# RNA-binding protein NOB1 (NOB1), Gallus gallus

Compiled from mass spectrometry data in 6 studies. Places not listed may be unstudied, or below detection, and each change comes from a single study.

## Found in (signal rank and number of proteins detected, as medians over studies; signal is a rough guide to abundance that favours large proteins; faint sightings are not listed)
  DT40 cells  rank 930 of 5100 (2 studies, 540 to 1300)
  midbrain  rank 1700 of 5800 (1 study)
  chondrogenic micromass culture  rank 2200 of 5900 (1 study)
  liver  rank 2800 of 5300 (1 study)
  bursa of Fabricius (Gallus gallus with Reticuloendotheliosis virus)  rank 3400 of 5600 (1 study)

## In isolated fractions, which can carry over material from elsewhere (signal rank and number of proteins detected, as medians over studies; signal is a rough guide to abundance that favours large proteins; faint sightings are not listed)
  DT40 cells, chromatin  rank 1000 of 4200 (1 study)

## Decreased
  day 15 vs day 1 of chondrogenic culture [chondrogenic micromass cultures from chicken embryonic limb bud chondroprogenitor cells]: 4.4-fold (n=3)
  day 6 vs day 1 of chondrogenic culture [chondrogenic micromass cultures from chicken embryonic limb bud chondroprogenitor cells]: 3.9-fold (n=3)